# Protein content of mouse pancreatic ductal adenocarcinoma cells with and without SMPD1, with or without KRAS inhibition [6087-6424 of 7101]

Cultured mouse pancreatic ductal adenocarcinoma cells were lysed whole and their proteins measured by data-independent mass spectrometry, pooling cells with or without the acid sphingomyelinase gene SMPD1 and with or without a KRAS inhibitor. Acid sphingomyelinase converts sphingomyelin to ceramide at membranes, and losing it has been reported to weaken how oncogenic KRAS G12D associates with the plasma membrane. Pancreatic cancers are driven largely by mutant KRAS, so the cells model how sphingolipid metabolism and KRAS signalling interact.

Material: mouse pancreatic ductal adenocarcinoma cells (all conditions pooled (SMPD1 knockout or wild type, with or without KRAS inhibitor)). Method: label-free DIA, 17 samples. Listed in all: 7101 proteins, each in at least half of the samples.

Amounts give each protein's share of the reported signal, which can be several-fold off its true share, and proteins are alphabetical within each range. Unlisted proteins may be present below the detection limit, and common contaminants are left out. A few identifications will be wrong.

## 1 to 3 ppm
1700030K09Rik, Isoform of Q922C1, RIKEN cDNA 1700030K09 gene
2310061I04Rik, Isoform of B8JJ69, RIKEN cDNA 2310061I04 gene
Aagab, Alpha- and gamma-adaptin-binding protein p34
Abhd17c, Alpha/beta hydrolase domain-containing protein 17C
Abhd4, (Lyso)-N-acylphosphatidylethanolamine lipase
Abl1, Tyrosine-protein kinase ABL1
Acad10, Acyl-CoA dehydrogenase family member 10
Acvr1b, Activin receptor type-1B
Adamts1, A disintegrin and metalloproteinase with thrombospondin motifs 1
Adarb1, Double-stranded RNA-specific editase 1
Aen, Apoptosis-enhancing nuclease
Afg1l, AFG1-like ATPase
Afmid, Kynurenine formamidase
Akirin2, Akirin-2
Akr1b7, Aldo-keto reductase family 1 member B7
Als2, Alsin
Ammecr1, Nuclear protein AMMECR1
Ap5m1, AP-5 complex subunit mu-1
Ap5z1, AP-5 complex subunit zeta-1
Apba3, Amyloid-beta A4 precursor protein-binding family A member 3
Arhgap23, Rho GTPase-activating protein 23
Atad5, ATPase family AAA domain-containing protein 5
Atf4, Cyclic AMP-dependent transcription factor ATF-4
Atpaf1, ATP synthase mitochondrial F1 complex assembly factor 1
B3gat3, Galactosylgalactosylxylosylprotein 3-beta-glucuronosyltransferase 3
Bltp3a, UHRF1 (ICBP90) binding protein 1
Bmpr1a, Bone morphogenetic protein receptor type-1A
Braf, Serine/threonine-protein kinase B-raf
Brms1, Breast cancer metastasis-suppressor 1 homolog
C3, Complement C3
Cacnb3, Voltage-dependent L-type calcium channel subunit beta-3
Cadm4, Cell adhesion molecule 4
Capn7, Calpain-7
Ccdc102a, Coiled-coil domain-containing protein 102A
Ccdc186, Coiled-coil domain-containing protein 186
Ccdc88c, Protein Daple
Ccna2, Cyclin-A2
Ccnd2, G1/S-specific cyclin-D2
Cdc42ep2, Cdc42 effector protein 2
Cdca8, Borealin
Cdk5rap2, CDK5 regulatory subunit-associated protein 2
Cdr2l, Cerebellar degeneration-related protein 2-like
Cenpc, Centromere protein C
Cep350, Centrosome-associated protein 350
Ces2g, Carboxylic ester hydrolase
Cfap36, Cilia- and flagella-associated protein 36
Chac2, Putative glutathione-specific gamma-glutamylcyclotransferase 2
Chd2, Chromodomain-helicase-DNA-binding protein 2
Chst14, Carbohydrate sulfotransferase 14
Clcn4, H(+)/Cl(-) exchange transporter 4
Clk4, Dual specificity protein kinase CLK4
Cln5, Bis(monoacylglycero)phosphate synthase CLN5
Clock, Circadian locomoter output cycles protein kaput
Clybl, Citramalyl-CoA lyase, mitochondrial
Cnot6l, CCR4-NOT transcription complex subunit 6-like
Cnp, 2',3'-cyclic-nucleotide 3'-phosphodiesterase
Cnst, Consortin
Coq5, 2-methoxy-6-polyprenyl-1,4-benzoquinol methylase, mitochondrial
Coq8b, Atypical kinase COQ8B, mitochondrial
Cp, Ceruloplasmin
Cptp, Ceramide-1-phosphate transfer protein
Cradd, Death domain-containing protein CRADD
Csad, Cysteine sulfinic acid decarboxylase
Csf1, Macrophage colony-stimulating factor 1
Cuedc1, CUE domain-containing protein 1
Cyb5r4, Cytochrome b5 reductase 4
Cyp4f13, Cytochrome P450 CYP4F13
Daam1, Disheveled-associated activator of morphogenesis 1
Dalrd3, DALR anticodon-binding domain-containing protein 3
Dcaf11, DDB1- and CUL4-associated factor 11
Dcbld2, Discoidin, CUB and LCCL domain-containing protein 2
Dcun1d3, DCN1-like protein 3
Ddr1, Epithelial discoidin domain-containing receptor 1
Dennd1b, DENN domain-containing protein 1B
Dhdds, Dehydrodolichyl diphosphate synthase complex subunit Dhdds
Dhrsx, Polyprenol dehydrogenase
Dhx35, RNA helicase
Dnase1l1, Deoxyribonuclease-1-like 1
Dock5, Dedicator of cytokinesis protein 5
Dop1a, Protein DOP1A
Dph7, Diphthine methyltransferase
Dpp8, Dipeptidyl peptidase 8
Drosha, Ribonuclease 3
DSCC1, Sister chromatid cohesion protein DCC1
Dstyk, Dual serine/threonine and tyrosine protein kinase
Dusp12, Dual specificity protein phosphatase 12
Ears2, Nondiscriminating glutamyl-tRNA synthetase EARS2, mitochondrial
Eef1akmt4, EEF1A lysine methyltransferase 4
Ehbp1, EH domain-binding protein 1
Elf1, ETS-related transcription factor Elf-1
Epg5, Ectopic P granules protein 5 homolog
Fam171a1, Family with sequence similarity 171, member A1
Fam8a1, Family with sequence similarity 8, member A1
Fbln1, Fibulin-1
Fbxo21, F-box only protein 21
Fbxo28, F-box only protein 28
Fer, Tyrosine-protein kinase Fer
Foxq1, Forkhead box protein Q1
Fpgs, Folylpolyglutamate synthase, mitochondrial
Gbp9, Guanylate-binding protein 9
Gdap2, Ganglioside-induced differentiation-associated protein 2
Gins1, DNA replication complex GINS protein PSF1
Gkap1, G kinase-anchoring protein 1
Gnptab, N-acetylglucosamine-1-phosphotransferase subunits alpha/beta
Gon4l, GON-4-like protein
Gpr89, Golgi pH regulator
Gpsm1, G-protein-signaling modulator 1
H1f10, H1.10 linker histone
Hdac8, Histone deacetylase 8
Helz, Probable helicase with zinc finger domain
Helz2, 3'-5' exoribonuclease HELZ2
Herc1, HECT and RLD domain containing E3 ubiquitin protein ligase family member 1
Hlcs, Biotin--protein ligase
Homer1, Homer protein homolog 1
Hsdl1, Inactive hydroxysteroid dehydrogenase-like protein 1
Hspa1l, Heat shock 70 kDa protein 1-like
Hspa2, Heat shock-related 70 kDa protein 2
Hspb6, Heat shock protein beta-6
Htt, Huntingtin
Ifi35, Interferon-induced 35 kDa protein homolog
Ifnar2, Interferon alpha/beta receptor 2
Ift25, Intraflagellar transport protein 25 homolog
Ift27, Intraflagellar transport protein 27 homolog
Ift46, Intraflagellar transport protein 46 homolog
Ino80, Chromatin-remodeling ATPase INO80
Ino80c, INO80 complex subunit C
Inpp4b, Type II inositol 3,4-bisphosphate 4-phosphatase
Inpp5f, Phosphatidylinositide phosphatase SAC2
Ints15, Integrator complex subunit 15
Ipo13, Importin-13
Jmjd8, JmjC domain-containing protein 8
Kat5, Histone acetyltransferase KAT5
Kat8, Histone acetyltransferase KAT8
Katnal1, Katanin p60 ATPase-containing subunit A-like 1
Kdm5b, Lysine-specific demethylase 5B
Kif14, Kinesin-like protein KIF14
Kif22, Kinesin-like protein KIF22
Kif2c, Kinesin-like protein KIF2C
Klhdc10, Kelch domain-containing protein 10
Kmt2a, Histone-lysine N-methyltransferase 2A
Ksr1, Kinase suppressor of Ras 1
Kyat1, Kynurenine--oxoglutarate transaminase 1
Lamc2, Isoform of Q61092, Laminin, gamma 2
Large1, Xylosyl- and glucuronyltransferase LARGE1
Larp1b, La ribonucleoprotein 1B
Lig4, DNA ligase 4
Lin54, Protein lin-54 homolog
Loxl2, Lysyl oxidase homolog 2
Lpar2, Lysophosphatidic acid receptor 2
Lrch1, Leucine-rich repeat and calponin homology domain-containing protein 1
Lrp10, Low-density lipoprotein receptor-related protein 10
Lsm11, U7 snRNA-associated Sm-like protein LSm11
Lysmd2, Isoform of Q9D7V2, LysM, putative peptidoglycan-binding, domain containing 2
Lysmd3, LysM and putative peptidoglycan-binding domain-containing protein 3
Man2a2, Alpha-mannosidase 2x
Mapk7, Mitogen-activated protein kinase 7
Mast3, Microtubule-associated serine/threonine-protein kinase 3
Mblac2, Acyl-coenzyme A thioesterase MBLAC2
Med13, Mediator of RNA polymerase II transcription subunit 13
Megf8, Multiple epidermal growth factor-like domains protein 8
Mettl15, 12S rRNA N(4)-cytidine methyltransferase METTL15
Mex3c, RNA-binding E3 ubiquitin-protein ligase MEX3C
Mfsd4a, Major facilitator superfamily domain-containing protein 4A
Mfsd8, Major facilitator superfamily domain-containing protein 8
Mgat3, Beta-1,4-mannosyl-glycoprotein 4-beta-N-acetylglucosaminyltransferase
Mical3, [F-actin]-monooxygenase MICAL3
Micall1, MICAL-like protein 1
Mideas, Isoform of E9Q2I4, Mitotic deacetylase associated SANT domain protein
Mindy2, Ubiquitin carboxyl-terminal hydrolase MINDY-2
Mmgt2, Membrane magnesium transporter 2
Mpnd, MPN domain-containing protein
Mrpl52, Large ribosomal subunit protein mL52
Mterf4, Transcription termination factor 4, mitochondrial
Mthfsd, Methenyltetrahydrofolate synthase domain-containing protein
Mtmr11, Myotubularin-related protein 11
Mtmr6, Phosphatidylinositol-3,5-bisphosphate 3-phosphatase MTMR6
Nars2, Asparaginyl-tRNA synthetase
Ndufaf8, NADH dehydrogenase [ubiquinone] 1 alpha subcomplex assembly factor 8
Nek6, Serine/threonine-protein kinase Nek6
Nf2, Merlin
Nkapd1, Isoform of E9PUQ3, NKAP domain containing 1
Nopchap1, NOP protein chaperone 1
Nr2c1, Nuclear receptor subfamily 2 group C member 1
Nr2c2, Nuclear receptor subfamily 2 group C member 2
Nsmaf, Protein FAN
Nudt1, Oxidized purine nucleoside triphosphate hydrolase
Ogfod1, Prolyl 3-hydroxylase OGFOD1
Olfml2b, Olfactomedin-like protein 2B
Onecut2, One cut domain family member 2
Ophn1, Oligophrenin-1
Osbpl10, Oxysterol-binding protein-related protein 10
Osbpl1a, Oxysterol-binding protein-related protein 1
Otud5, OTU domain-containing protein 5
Paip2, Polyadenylate-binding protein-interacting protein 2
Pan2, PAN2-PAN3 deadenylation complex catalytic subunit Pan2
Pank4, 4'-phosphopantetheine phosphatase
Panx1, Pannexin-1
Pask, PAS domain-containing serine/threonine-protein kinase
Pcgf6, Polycomb group RING finger protein 6
Pcolce2, Procollagen C-endopeptidase enhancer 2
Pde4a, 3',5'-cyclic-AMP phosphodiesterase 4A
Pde4d, 3',5'-cyclic-AMP phosphodiesterase 4D
Pex16, Peroxisomal membrane protein PEX16
Pfn2, Profilin-2
Phykpl, 5-phosphohydroxy-L-lysine phospho-lyase
Pias1, E3 SUMO-protein ligase PIAS1
Pigh, Phosphatidylinositol N-acetylglucosaminyltransferase subunit H
Pla2g6, 85/88 kDa calcium-independent phospholipase A2
Plekho1, Pleckstrin homology domain-containing family O member 1
Plxnb1, Plexin-B1
Pole, DNA polymerase epsilon catalytic subunit A
Polg, DNA polymerase subunit gamma-1
Polr3b, DNA-directed RNA polymerase III subunit RPC2
Pomk, Protein O-mannose kinase
Pop5, Ribonuclease P/MRP protein subunit POP5
Ppcdc, Phosphopantothenoylcysteine decarboxylase
Ppp1r12b, Protein phosphatase 1 regulatory subunit 12B
Ppp1r37, Protein phosphatase 1 regulatory subunit 37
Prorp, Mitochondrial ribonuclease P catalytic subunit
Ptpn3, Tyrosine-protein phosphatase non-receptor type 3
Pyroxd1, Pyridine nucleotide-disulfide oxidoreductase domain-containing protein 1
Q8C708, Transmembrane protein C16orf54 homolog
R3hdm2, R3H domain-containing protein 2
R3hdm4, R3H domain-containing protein 4
Rab19, Ras-related protein Rab-19
Rab3a, Ras-related protein Rab-3A
Rabgap1l, Rab GTPase-activating protein 1-like
Rabl2, Rab-like protein 2A
Rad54l2, Helicase ARIP4
Rad9a, Cell cycle checkpoint control protein RAD9A
Rapgef6, Isoform of Q5NCJ0, Rap guanine nucleotide exchange factor (GEF) 6
Rassf7, Ras association domain-containing protein 7
Rbck1, RanBP-type and C3HC4-type zinc finger-containing protein 1
Rcor3, Isoform of Q6PGA0, REST corepressor 3
Recql, ATP-dependent DNA helicase Q1
Rel, Proto-oncogene c-Rel
Relb, Transcription factor RelB
Rfxap, Regulatory factor X-associated protein
Rgl2, Ral guanine nucleotide dissociation stimulator-like 2
Rhou, Rho-related GTP-binding protein RhoU
Rint1, RAD50-interacting protein 1
Rmdn2, Regulator of microtubule dynamics protein 2
Rnf123, E3 ubiquitin-protein ligase RNF123
Rnf135, E3 ubiquitin-protein ligase RNF135
Rnpc3, RNA-binding region-containing protein 3
Rps6ka5, Ribosomal protein S6 kinase alpha-5
Samd14, Sterile alpha motif domain-containing protein 14
Samd4b, Isoform of Q80XS6, Sterile alpha motif domain containing 4B
Sec61a2, Protein transport protein Sec61 subunit alpha isoform 2
Setx, Probable helicase senataxin
Sh2b1, SH2B adapter protein 1
Sh3rf1, E3 ubiquitin-protein ligase SH3RF1
Sh3tc1, SH3 domain and tetratricopeptide repeats 1
Shkbp1, SH3KBP1-binding protein 1
Shq1, Protein SHQ1 homolog
Slc17a5, Sialin
Slc20a1, Sodium-dependent phosphate transporter 1
Slc25a15, Mitochondrial ornithine transporter 1
Slc25a30, Kidney mitochondrial carrier protein 1
Slc2a6, Solute carrier family 2, facilitated glucose transporter member 6
Slc35a1, CMP-sialic acid transporter
Slc35c1, GDP-fucose transporter 1
Slc35g1, Solute carrier family 35 member G1
Slc38a9, Neutral amino acid transporter 9
Slc39a11, Zinc transporter ZIP11
Slc39a8, Metal cation symporter ZIP8
Smg5, Nonsense-mediated mRNA decay factor SMG5
Smg6, Telomerase-binding protein EST1A
Snn, Stannin
Spc24, Kinetochore protein Spc24
Sppl2b, Signal peptide peptidase-like 2B
Srebf2, Sterol regulatory element-binding protein 2
Stambpl1, AMSH-like protease
Stard13, StAR-related lipid transfer protein 13
Stard4, StAR-related lipid transfer protein 4
Stk11ip, Serine/threonine-protein kinase 11-interacting protein
Stx2, Isoform of Q00262, Syntaxin 2
Styk1, Tyrosine-protein kinase STYK1
Syde1, Rho GTPase-activating protein SYDE1
Taf11, Transcription initiation factor TFIID subunit 11
Taf6l, TAF6-like RNA polymerase II p300/CBP-associated factor-associated factor 65 kDa subunit 6L
Tank, Isoform of P70347, TRAF family member-associated Nf-kappa B activator
Tasor2, Protein TASOR 2
Tbc1d22a, TBC1 domain family member 22A
Tbrg1, Transforming growth factor beta regulator 1
Tcf25, Ribosome quality control complex subunit TCF25
Tfpt, TCF3 fusion partner homolog
Tgfbrap1, Transforming growth factor-beta receptor-associated protein 1
Thnsl1, Threonine synthase-like 1
Tmc6, Transmembrane channel-like protein 6
Tmed3, Transmembrane emp24 domain-containing protein 3
Tmem134, Transmembrane protein 134
Tmem161a, Transmembrane protein 161A
Tmem161b, Transmembrane protein 161B
Tmem164, Transmembrane protein 164
Tmem222, Transmembrane protein 222
Tmem50a, Transmembrane protein 50A
Tmem50b, Transmembrane protein 50B
Tnk2, Activated CDC42 kinase 1
Tprg1l, Tumor protein p63-regulated gene 1-like protein
Traf3ip1, TRAF3-interacting protein 1
Trafd1, TRAF-type zinc finger domain-containing protein 1
Trappc10, Trafficking protein particle complex subunit 10
Trpm4, Transient receptor potential cation channel subfamily M member 4
Tsr3, 18S rRNA aminocarboxypropyltransferase
Ttc17, Tetratricopeptide repeat protein 17
Ttc19, Tetratricopeptide repeat protein 19, mitochondrial
Ttc5, Tetratricopeptide repeat protein 5
Ttc7a, Tetratricopeptide repeat protein 7A
Tti1, TELO2-interacting protein 1 homolog
Tubgcp6, Gamma-tubulin complex component 6
Tusc2, Tumor suppressor candidate 2
Tut1, Speckle targeted PIP5K1A-regulated poly(A) polymerase
Uba52, Ubiquitin-ribosomal protein eL40 fusion protein
Ubac1, Ubiquitin-associated domain-containing protein 1
Ube2j2, Ubiquitin-conjugating enzyme E2 J2
Ube3b, Ubiquitin-protein ligase E3B
Urb1, Nucleolar pre-ribosomal-associated protein 1
Urb2, URB2 ribosome biogenesis 2 homolog (S. cerevisiae)
Usp28, Ubiquitin carboxyl-terminal hydrolase 28
Vangl1, Vang-like protein 1
Vasn, Vasorin
Vezt, Vezatin
Vps8, Vacuolar protein sorting-associated protein 8 homolog
Wdhd1, WD repeat and HMG-box DNA-binding protein 1
Wfs1, Wolframin
Wipi1, WD repeat domain phosphoinositide-interacting protein 1
Zbed3, Zinc finger BED domain-containing protein 3
Zc3h8, Zinc finger CCCH domain-containing protein 8
Zfp266, Zinc finger protein 266
Zfp644, Isoform of E9QA22, Zinc finger protein 644
Zfp930, Zinc finger protein 930
Zftraf1, Zinc finger TRAF-type-containing protein 1
Zfyve27, Protrudin
Znf592, Zinc finger protein 592
Znf771, Zinc finger protein 771
Znhit1, Zinc finger HIT domain-containing protein 1
Zswim8, Zinc finger SWIM domain-containing protein 8